Title: VWA2 von Willebrand factor A domain-containing protein 2 in Homo sapiens [Q5GFL6]

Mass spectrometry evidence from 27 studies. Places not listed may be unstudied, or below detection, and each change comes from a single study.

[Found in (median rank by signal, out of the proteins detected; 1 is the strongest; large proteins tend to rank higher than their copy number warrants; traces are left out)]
- craniopharyngioma: rank 1800 of 5300 (1 study)
- LS1034 cells: rank 2300 of 7900 (1 study)
- ovarian tumor: rank 2300 of 6400 (1 study)
- colorectal cancer organoids: rank 2500 of 6200 (1 study)
- pancreas: rank 2500 of 6200 (1 study)
- colon organoids: rank 3200 of 7500 (1 study)
- lung tumor: rank 3100 of 6800 (2 studies, 2100 to 4100)
- patient-derived tumoroids: rank 3500 of 6600 (1 study)
- colorectal adenoma: rank 3200 of 5200 (2 studies, 3100 to 3200)
- COR-L24 cells: rank 4300 of 8500 (1 study)
- anterior lens capsule: rank 3800 of 5500 (1 study)
- NCI-H660 cells: rank 5800 of 9500 (1 study)
- colorectal tumor: rank 6100 of 10000 (1 study)

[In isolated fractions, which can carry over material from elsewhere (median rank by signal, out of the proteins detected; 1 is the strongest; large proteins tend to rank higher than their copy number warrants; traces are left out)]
- colorectal cancer organoids, culture medium: rank 250 of 3700 (1 study)
- SW480 cells, culture medium: rank 240 of 2200 (1 study)
- SW480 cells, extracellular vesicles: rank 290 of 2000 (1 study)
- DiFi cells, extracellular nanoparticles: rank 250 of 1300 (1 study)
- COLO 205 cells, culture medium: rank 420 of 2200 (1 study)
- HT-29 cells, culture medium: rank 430 of 2200 (1 study)
- HT-29 cells, extracellular vesicles: rank 550 of 2300 (1 study)
- COLO 205 cells, extracellular vesicles: rank 530 of 2100 (1 study)
- LS1034 cells, culture medium: rank 900 of 5700 (1 study)

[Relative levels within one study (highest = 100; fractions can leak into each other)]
- COR-L24 cells 100, KYSE-270 cells 19, TT cells 5

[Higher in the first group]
- extracellular vesicles isolated from human amniotic fluid | term vs second trimester gestation | 3.6-fold (n=6)
- brain microvessels isolated from post-mortem human cortex | development group (neonates and infants) vs children and adults | 2.8-fold (n=10)
- extracellular vesicles isolated from the interstitium of human colon tissue | colon tumour vs non-tumour mucosa | 2.8-fold (n=10)
- newly synthesized secreted proteins in culture medium of patient-derived colon organoids | microsatellite stable colorectal cancer vs healthy colon | 22-fold (n=3)
- human induced pluripotent stem cells differentiated into keratinocytes in culture | day 17 of differentiation vs day 0 | 2-fold (n=5)
- human SW1222 colorectal cancer cells | hypoxia vs normoxia, both at pH 7.4 | 1.8-fold (n=3)

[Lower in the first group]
- differentiated epithelial cells of human colon organoids grown in vitro vs stem cells of human colon organoids grown in vitro | differentiated cells vs stem cells | 2.2-fold (n=3)
- conditioned medium of human DiFi colorectal cancer cells | 3D bioreactor vs 2D plate culture, exomeres | quantified only in Exomere 2D (n=3)
- conditioned medium of human DiFi colorectal cancer cells | 3D bioreactor vs 2D plate culture, supermeres | quantified only in Supermere 2D (n=3)
- microdissected parenchymal regions of pancreas from pancreatic ductal adenocarcinoma patients | neoplastic parenchyma vs histologically healthy acinar parenchyma | 2.4-fold (n=9)
- laser-microdissected epithelial cells from human fallopian tube lesions and high-grade serous carcinoma | invasive carcinoma vs FOXJ1-negative epithelium | 1.6-fold (n=6)
- human induced pluripotent stem cells differentiated into keratinocytes in culture | passage 0 vs day 17 of differentiation | 1.6-fold (n=5)
- early-stage non-small cell lung cancer tumours | squamous cell carcinoma vs adenocarcinoma | 1.3-fold (n=32)
- early-stage non-small cell lung cancer tumours | large cell carcinoma vs adenocarcinoma | 1.4-fold (n=22)
- human SW1222 colorectal cancer cells | acidic pH 6.4 vs pH 7.4, both in hypoxia | 1.7-fold (n=3)